# PAz-PC

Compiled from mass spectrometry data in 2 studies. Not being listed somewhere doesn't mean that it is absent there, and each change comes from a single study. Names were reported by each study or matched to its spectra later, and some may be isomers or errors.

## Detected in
- liver (Mus musculus) [1 study]
- blood plasma (Mus musculus) [1 study]

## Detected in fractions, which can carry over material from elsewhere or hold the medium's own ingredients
- skeletal muscle, mitochondria (Mus musculus) [1 study]